Title: Laminin subunit alpha-1 (Lama1), Mus musculus [P19137]

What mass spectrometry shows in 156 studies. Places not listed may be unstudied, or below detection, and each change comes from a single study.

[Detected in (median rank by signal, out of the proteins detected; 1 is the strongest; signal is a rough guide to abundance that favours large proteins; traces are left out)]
intestinal organoids — rank 150 of 5300 (2 studies, 150 to 160)
cortical neurons — rank 350 of 4900 (3 studies, 90 to 1700)
cortical neurons (Mus musculus with West Nile virus) — rank 400 of 4800 (1 study)
cortical cultures — rank 200 of 1100 (1 study)
cerebral microvessels — rank 300 of 2300 (1 study)
embryo — rank 490 of 5700 (1 study)
posterior presomitic mesoderm — rank 650 of 7400 (1 study)
anterior presomitic mesoderm — rank 720 of 7500 (1 study)
testis — rank 750 of 7200 (5 studies, 410 to 3800)
primary neurons — rank 880 of 9200 (1 study)
somites — rank 840 of 7500 (1 study)
kidney glomerulus — rank 970 of 8800 (1 study)
cornea (Mus musculus with Homo sapiens) — rank 330 of 830 (1 study)
primary myoblasts — rank 820 of 5000 (2 studies, 200 to 1400)
amniotic fluid — rank 270 of 530 (1 study)
glomeruli — rank 1200 of 9700 (1 study)
cecum — rank 840 of 4200 (1 study)
forebrain — rank 1200 of 7600 (1 study)
gastruloids — rank 1100 of 5000 (1 study)
cerebrospinal fluid — rank 720 of 1900 (4 studies, 440 to 1000)
blastocyst — rank 1200 of 4300 (2 studies, 1100 to 1200)
kidney tubules — rank 1400 of 6100 (2 studies, 1200 to 1600)
head — rank 1500 of 5800 (1 study)
cortical GFP-negative cells — rank 1300 of 3900 (2 studies, 950 to 1600)
glomerulus — rank 1500 of 5100 (4 studies, 300 to 2800)
ovary — rank 1800 of 6900 (2 studies, 1600 to 2000)
lens — rank 1200 of 3100 (2 studies, 760 to 1700)
CGR8 cells — rank 1700 of 6000 (1 study)
pancreas — rank 2000 of 7400 (2 studies, 560 to 3500)
forearm bone — rank 1900 of 6400 (1 study)
kidney — rank 1800 of 5800 (13 studies, middle half 1300 to 3000)
gonadal white adipocytes — rank 2200 of 7600 (1 study)
thalamus — rank 2400 of 8800 (1 study)
colon — rank 1700 of 3900 (5 studies, 200 to 3800)
oocytes — rank 1200 of 2000 (1 study)
neural progenitor cells — rank 1900 of 4600 (2 studies, 440 to 3400)
spinal cord — rank 2200 of 5400 (2 studies, 1300 to 3000)
embryonic stem cells — rank 2200 of 5300 (13 studies, middle half 1500 to 3400)
cerebellum — rank 2600 of 6600 (5 studies, 2100 to 4600)
brain — rank 2600 of 6000 (22 studies, middle half 1700 to 3100)
colon (Mus musculus with Citrobacter rodentium) — rank 2300 of 4700 (1 study)
cerebral cortex — rank 2900 of 6600 (5 studies, 1400 to 4000)
circle of Willis — rank 2400 of 4000 (1 study)
striatum — rank 3000 of 6500 (3 studies, 2900 to 3900)
neural retina — rank 3100 of 6200 (2 studies, 2600 to 3500)
hippocampus — rank 3000 of 5500 (13 studies, middle half 2600 to 3300)
prefrontal cortex — rank 3300 of 6300 (2 studies, 2100 to 4400)
astrocytes — rank 3500 of 6200 (1 study)
jejunum — rank 3900 of 7600 (2 studies, 2000 to 5800)
spinal cord stem cell cultures — rank 4000 of 7700 (1 study)
pelvis — rank 3600 of 6100 (1 study)
pluripotent stem cells — rank 3900 of 7000 (1 study)
hypothalamus — rank 4300 of 6700 (2 studies, 3600 to 5000)
dorsal root ganglion — rank 5000 of 8800 (2 studies, 4900 to 5000)
stomach — rank 4700 of 7700 (2 studies, 4500 to 4900)
lung — rank 5200 of 8400 (5 studies, 1400 to 5600)

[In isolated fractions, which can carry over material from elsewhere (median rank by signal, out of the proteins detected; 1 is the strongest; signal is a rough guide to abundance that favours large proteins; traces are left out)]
Engelbreth-Holm-Swarm sarcoma, extracellular matrix — rank 1 of 1600 (1 study)
Matrigel, extracellular matrix — rank 3 of 460 (1 study)
placenta, extracellular vesicles — rank 72 of 1200 (1 study)
prostate organoids, culture medium — rank 39 of 310 (1 study)
early differentiated embryonic stem cells, chromatin — rank 160 of 4200 (1 study)
embryonic stem cells, mitotic chromosomes — rank 240 of 3100 (1 study)
primary hepatocytes, culture medium — rank 240 of 2900 (1 study)
stem cells, chromatin — rank 780 of 4600 (1 study)
spinal cord, insoluble fraction — rank 780 of 3800 (1 study)
brain microvessels, microvascular fragments — rank 1300 of 9100 (1 study)
lung, nuclear extract — rank 2200 of 7400 (1 study)

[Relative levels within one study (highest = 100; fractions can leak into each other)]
kidney 100, brain 54, liver 26
kidney 100, brain 76, liver 54
dorsal spinal cord 100, dorsal root ganglion 49
cerebellum 100, tectum 74, septum 68, striatum 54, down to frontal cortex 45

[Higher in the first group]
blastocyst vs full-grown oocyte, in blastocysts from C57BL/6J female x PWK/PhJ male mice, cultured in vitro from 8-cell embryos vs full-grown oocytes of C57BL/6J female mice: quantified only in Blastocyst (n=2)
mTOR inhibitor (5 days) vs normal E4.5, in single pre-implantation mouse embryos: 2-fold (n=4)
4 weeks vs 1 week of age, in brain of C57BL/6J mice: 1.5-fold (n=9)
DSS colitis day 80 vs healthy, in decellularized extracellular matrix of colon from mice: 1.6-fold (n=5)
CYLD-deficient vs wild-type, day 3 of reprogramming, in mouse embryonic fibroblasts and early iPSC colonies during reprogramming with Yamanaka factors: 2.5-fold (n=3)
CYLD-deficient vs wild-type, day 4 of reprogramming, in mouse embryonic fibroblasts and early iPSC colonies during reprogramming with Yamanaka factors: 2.3-fold (n=3)
day 3 vs day 0 of reprogramming, CYLD-deficient, in mouse embryonic fibroblasts and early iPSC colonies during reprogramming with Yamanaka factors: 2.2-fold (n=3)
serum/LIF steady state vs 2iL ground state, in mouse E14Tg2a embryonic stem cells: 7.3-fold (n=3)
2iL to serum/LIF for 1 day vs 2iL, in mouse E14Tg2a embryonic stem cells: 3.8-fold (n=3)
2iL to serum/LIF for 3 days vs 2iL, in mouse E14Tg2a embryonic stem cells: 17-fold (n=3)
2iL to serum/LIF for 7 days vs 2iL, in mouse E14Tg2a embryonic stem cells: 280-fold (n=3)
2i + LIF medium vs serum + LIF medium, in 46C mouse embryonic stem cells: 1.8-fold (n=2)
wild-type LSD1 rescue vs Lsd1 knockout, in mouse CCE embryonic stem cells: 1.4-fold (n=4)
30% caloric restriction vs ad libitum feeding, both with vehicle, in kidney of adult male C57Bl6 mice: quantified only in restriction + vehicle (n=5)
CDAHFD vs regular chow, in liver of mice: 1.5-fold (n=6)
CCl4 vs olive oil control, in liver of male C57BL/6 mice: 2-fold (n=3)
high-fat diet vs normal chow diet, in liver of mice: 2.4-fold (n=8)
bleomycin-induced fibrosis at day 28 vs healthy day 0, in lung tissue of mice: 2.9-fold (n=4)
ERK inhibitor (24 h) vs DMSO, in primary myoblasts isolated from mouse gastrocnemius muscle and expanded in culture: 1.6-fold (n=3)
treated vs untreated, in proximal colon of mice: 2.6-fold (n=8)
human aromatase overexpression (AROM+) vs wild type, in testis of 11-month-old male mice: 7.2-fold (n=3)

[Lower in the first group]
FOXO inhibitor vs none, both under mTOR inhibitor for 2 days, in single pre-implantation mouse embryos: 1.5-fold (n=5)
Klhl13 and Dusp9 heterozygous deletion vs XX wild type, in female 1.8 XX mouse embryonic stem cells: 1.5-fold (n=6)
Lsd1 knockout vs wild type, in mouse CCE embryonic stem cells: 1.6-fold (n=4)
48 h vs 0 h, in mouse embryonic stem cell-derived gastruloids: 1.5-fold (n=3)
120 h vs 0 h, in mouse embryonic stem cell-derived gastruloids: 18-fold (n=3)
72 h vs 0 h, in mouse embryonic stem cell-derived gastruloids: 3.6-fold (n=3)
96 h vs 0 h, in mouse embryonic stem cell-derived gastruloids: 2.1-fold (n=3)
4 weeks vs 1 week of age, in kidney of C57BL/6J mice: 4.8-fold (n=10)
postnatal day 1 vs embryonic day 15.5, wild type, in whole lenses of postnatal day 1 C57BL/6J mice vs whole lenses of embryonic day 15.5 C57BL/6J mice: 1.4-fold (n=3)
NPLC0393 vs no NPLC0393, both with CCl4, in liver of male C57BL/6 mice: 1.4-fold (n=3)
advanced NASH (fibrotic) vs normal, in liver of mice: 2.5-fold (n=8)

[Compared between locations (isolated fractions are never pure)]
brain capillary fraction vs whole brain lysate, in Mus musculus: 38-fold higher (n=4)
cerebellum vs hippocampus, males, in Mus musculus synaptic membranes: 2.5-fold lower (n=4)
cerebellum vs frontal cortex, in Mus musculus: 2.2-fold higher (n=8)
GFP-positive interneurons vs GFP-negative cells, both from sham mice, in Mus musculus: 2.5-fold lower (n=6)
GFP-positive interneurons vs GFP-negative cells, both sham, in Mus musculus: 7.2-fold lower (n=6)
dorsal spinal cord vs dorsal root ganglia, in Mus musculus: 2.1-fold higher (n=6)
kidney vs brain, in Mus musculus: 1.8-fold higher (n=2)
kidney vs liver, ZT4, in Mus musculus nuclear extract: 1.6-fold lower (n=3)
kidney vs liver, ZT10, in Mus musculus nuclear extract: 1.9-fold lower (n=3)
Lgr5-high cells vs Lgr5-low cells, in Mus musculus: 2-fold lower (n=12)
liver vs brain, in Mus musculus: 2.1-fold lower (n=2)
liver vs brain, in Mus musculus: 1.4-fold lower (n=2)
lung vs liver, ZT7, in Mus musculus nuclear extract: 2.5-fold higher (n=3)
lung vs liver, ZT10, in Mus musculus nuclear extract: 1.8-fold lower (n=3)